**hipr-1, Huntington interacting protein related 1, Caenorhabditis elegans**

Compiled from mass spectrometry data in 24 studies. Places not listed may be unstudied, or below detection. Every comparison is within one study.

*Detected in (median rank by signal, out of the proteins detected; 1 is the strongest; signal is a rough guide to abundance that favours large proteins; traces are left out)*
- young adult: rank 850 of 5200 (2 studies, 620 to 1100)
- whole animal: rank 1200 of 4700 (4 studies, 1200 to 1300)
- dauer larva: rank 1000 of 3100 (1 study)
- larva: rank 1200 of 3300 (1 study)
- whole organism: rank 1500 of 4100 (6 studies, 600 to 2100)
- intestine: rank 1300 of 2100 (1 study)
- embryo: rank 1300 of 1900 (1 study)
- gravid adult: rank 1900 of 3400 (1 study)
- whole body: rank 2400 of 5100 (7 studies, 1200 to 2800)
- L4 larva: rank 2600 of 6000 (1 study)

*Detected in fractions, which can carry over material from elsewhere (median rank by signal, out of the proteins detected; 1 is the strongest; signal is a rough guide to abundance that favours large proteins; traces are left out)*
- whole-animal lysate, insoluble fraction: rank 520 of 2700 (1 study)

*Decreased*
- added Sip1 vs no added chaperone, in soluble fraction of lysate from non-synchronized hsp-17 deletion Caenorhabditis elegans heated at 37 °C: 1.9-fold (n=4)
- added Sip1 vs no added chaperone, in insoluble fraction of lysate from non-synchronized hsp-17 deletion Caenorhabditis elegans heated at 37 °C: 1.8-fold (n=4)

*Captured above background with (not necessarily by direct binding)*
- anti-Lys48-linked polyubiquitin IP vs anti-FLAG control IP, in immunoprecipitates from wild-type Caenorhabditis elegans at day 5 of adulthood: quantified only in K48 polyUb IP (n=3)

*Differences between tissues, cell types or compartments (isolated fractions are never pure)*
- gonad vs intestine, tissue pooled from five worms, in Caenorhabditis elegans: 2.8-fold lower (n=4)